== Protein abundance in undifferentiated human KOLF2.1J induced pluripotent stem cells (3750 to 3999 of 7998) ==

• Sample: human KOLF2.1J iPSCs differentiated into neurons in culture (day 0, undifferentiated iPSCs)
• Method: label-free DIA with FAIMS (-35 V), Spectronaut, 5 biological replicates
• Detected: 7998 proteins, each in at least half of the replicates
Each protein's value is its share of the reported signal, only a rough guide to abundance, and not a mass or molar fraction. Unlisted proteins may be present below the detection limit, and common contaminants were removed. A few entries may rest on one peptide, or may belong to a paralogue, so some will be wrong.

rank,symbol,amount (ppm),detected in
3750,PLRG1,26,5/5
3751,OSBPL10,26,5/5
3752,TBC1D22B,26,5/5
3753,LZIC,26,5/5
3754,MED20,26,5/5
3755,PPP1R21,26,5/5
3756,SOX3,26,5/5
3757,TSEN2,26,5/5
3758,UCHL3,26,5/5
3759,SAMD4B,26,5/5
3760,PUM2,26,5/5
3761,PIPOX,26,5/5
3762,COL26A1,26,5/5
3763,DHODH,26,5/5
3764,PIP5K1A,26,5/5
3765,STOM,26,5/5
3766,HPS5,26,5/5
3767,GPAT4,26,5/5
3768,MAPRE2,26,5/5
3769,CEP43,26,5/5
3770,PPP2R5A,26,5/5
3771,CCZ1B/CCZ1,26,5/5
3772,TDG,26,5/5
3773,STX12,26,5/5
3774,MMADHC,26,5/5
3775,RAB25,26,5/5
3776,SPAG7,26,5/5
3777,USP13,26,5/5
3778,CASKIN2,26,5/5
3779,OTULIN,26,5/5
3780,SLC25A11,26,5/5
3781,NF1,26,5/5
3782,STAG1,26,5/5
3783,SLC6A8,26,5/5
3784,OSGEPL1,26,5/5
3785,DTL,26,5/5
3786,TCF7L2,26,5/5
3787,JMY,26,5/5
3788,PLPBP,26,5/5
3789,BAG2,26,5/5
3790,METTL2B,26,5/5
3791,DGUOK,26,5/5
3792,CHP1,26,5/5
3793,TMEM126B,26,5/5
3794,UBR2,26,5/5
3795,PARP2,26,5/5
3796,TWNK,26,5/5
3797,TMEM201,26,5/5
3798,SBDS,26,5/5
3799,MGST3,26,5/5
3800,UBP1,26,5/5
3801,INPP5J,26,5/5
3802,USP15,26,5/5
3803,HSPA13,26,5/5
3804,CSNK1A1,26,5/5
3805,EPB41L3,26,5/5
3806,DAB2IP,26,5/5
3807,GSTZ1,26,5/5
3808,EXOC1,26,5/5
3809,SNRK,26,5/5
3810,LRP1B,26,5/5
3811,YES1,26,5/5
3812,TTC17,26,5/5
3813,EPS15,26,5/5
3814,ZFAND5,26,5/5
3815,ADK,26,5/5
3816,MUTYH,26,5/5
3817,PICALM,26,5/5
3818,DPP9,26,5/5
3819,LNPK,26,5/5
3820,GPATCH8,26,5/5
3821,AGAP3,26,5/5
3822,ECT2,26,5/5
3823,UBE4A,26,5/5
3824,NBAS,26,5/5
3825,ATR,26,5/5
3826,PNPLA8,26,5/5
3827,HOOK1,26,5/5
3828,CDK5,26,5/5
3829,SEMA3A,25,5/5
3830,PRTG,25,5/5
3831,LRRN1,25,5/5
3832,RAB39A,25,5/5
3833,INTS7,25,5/5
3834,SEMA4C,25,5/5
3835,MECP2,25,5/5
3836,SCFD2,25,5/5
3837,KIRREL1,25,5/5
3838,POLA2,25,5/5
3839,PIKFYVE,25,5/5
3840,YBX2,25,5/5
3841,FGF2,25,4/5
3842,MRPS33,25,5/5
3843,PEX5,25,5/5
3844,PML,25,5/5
3845,BCAT2,25,5/5
3846,CDON,25,5/5
3847,R3HDM4,25,5/5
3848,RABGAP1L,25,5/5
3849,MYO9B,25,5/5
3850,VPS50,25,5/5
3851,USP37,25,5/5
3852,KEAP1,25,5/5
3853,POGLUT1,25,5/5
3854,CYB5R2,25,5/5
3855,CDCP1,25,5/5
3856,HSF1,25,5/5
3857,CHMP6,25,5/5
3858,BARGIN,25,5/5
3859,EIF4ENIF1,25,5/5
3860,CACNA2D2,25,5/5
3861,FZD7,25,5/5
3862,NT5C2,25,5/5
3863,CDCA7,25,5/5
3864,GGA2,25,5/5
3865,COQ5,25,5/5
3866,RYBP,25,5/5
3867,RAB11FIP1,25,5/5
3868,GPAA1,25,5/5
3869,PRKD3,25,5/5
3870,CPNE1,25,5/5
3871,CHSY1,25,5/5
3872,NDOR1,25,5/5
3873,SCAI,25,5/5
3874,E9PSI1,25,5/5
3875,LAPTM4A,25,5/5
3876,GINS2,25,5/5
3877,RTN4IP1,25,5/5
3878,ATG5,25,5/5
3879,TIMELESS,25,5/5
3880,TONSL,25,5/5
3881,THOC5,25,5/5
3882,EHBP1,25,5/5
3883,RNF31,25,5/5
3884,NOL8,25,5/5
3885,XPO6,25,5/5
3886,PRMT7,25,5/5
3887,CTR9,25,5/5
3888,MAPK8,25,5/5
3889,MINPP1,25,5/5
3890,SH3D19,25,5/5
3891,NUP58,25,5/5
3892,SRSF8,25,5/5
3893,WARS2,25,5/5
3894,COL6A2,25,5/5
3895,ABHD4,25,5/5
3896,TRIP11,24,5/5
3897,THOC6,24,5/5
3898,KATNA1,24,5/5
3899,GATD1,24,5/5
3900,MIX23,24,5/5
3901,OVCA2,24,5/5
3902,GGA3,24,5/5
3903,R3HCC1,24,5/5
3904,HMGN5,24,5/5
3905,TOR1AIP2,24,5/5
3906,LPGAT1,24,5/5
3907,CDO1,24,5/5
3908,CDH3,24,5/5
3909,HEBP2,24,5/5
3910,AKT1S1,24,5/5
3911,EEFSEC,24,5/5
3912,UBE2Z,24,5/5
3913,RAD18,24,5/5
3914,PBX2,24,5/5
3915,CDKN2AIP,24,5/5
3916,DHRS7B,24,5/5
3917,CCNL2,24,5/5
3918,IGSF8,24,5/5
3919,TAF3,24,5/5
3920,POM121C,24,5/5
3921,MOCS3,24,5/5
3922,SPINT2,24,5/5
3923,RNGTT,24,5/5
3924,MTMR12,24,5/5
3925,IKBIP,24,5/5
3926,EIF2D,24,5/5
3927,TMEM209,24,5/5
3928,PLEKHA5,24,5/5
3929,CEBPB,24,5/5
3930,PRKCZ,24,5/5
3931,TAGLN,24,5/5
3932,RINT1,24,5/5
3933,DROSHA,24,5/5
3934,SNX18,24,5/5
3935,DNAJC3,24,5/5
3936,CCDC22,24,5/5
3937,AGTPBP1,24,5/5
3938,IREB2,24,5/5
3939,STK10,24,5/5
3940,CGNL1,24,5/5
3941,CCDC86,24,5/5
3942,SKP2,24,5/5
3943,CENPH,24,5/5
3944,PIP5K1C,24,5/5
3945,ZFTRAF1,24,5/5
3946,MRM1,24,5/5
3947,UGT8,24,5/5
3948,CARS2,24,5/5
3949,TBCC,24,5/5
3950,ASB3,24,5/5
3951,ZC3H7A,24,5/5
3952,RIMS4,24,5/5
3953,DCUN1D1,24,5/5
3954,TRAPPC5,24,5/5
3955,ADAM11,24,5/5
3956,DOCK1,24,5/5
3957,POLR3G,24,5/5
3958,ARV1,24,5/5
3959,GPALPP1,24,5/5
3960,HIPK2,24,5/5
3961,SNTB2,24,5/5
3962,NSUN6,24,5/5
3963,TTF1,24,5/5
3964,CRACD,24,5/5
3965,DMAC2,24,5/5
3966,DBI,24,4/5
3967,ARHGAP4,24,5/5
3968,ZNF48,24,5/5
3969,FLCN,24,5/5
3970,DEF8,24,5/5
3971,GID8,24,5/5
3972,CAMSAP3,24,5/5
3973,SPC24,24,5/5
3974,TNK1,24,5/5
3975,DNAAF9,24,5/5
3976,NUDT11,24,5/5
3977,NAA16,24,5/5
3978,CEP170B,24,5/5
3979,CNTNAP5,24,4/5
3980,CDK8,24,5/5
3981,FAM184B,24,5/5
3982,BIN1,24,5/5
3983,BUD23,24,5/5
3984,MTFR1,24,5/5
3985,LDLR,24,5/5
3986,BUB1,24,5/5
3987,RAP1GDS1,24,5/5
3988,EDRF1,24,5/5
3989,CALB1,24,5/5
3990,TRMT1,24,5/5
3991,CLN5,24,5/5
3992,VAMP2,23,5/5
3993,CTSA,23,5/5
3994,MIER1,23,5/5
3995,ECHDC3,23,5/5
3996,RNF113A,23,5/5
3997,NOMO3/NOMO2,23,5/5
3998,PISD,23,5/5
3999,C6orf47,23,5/5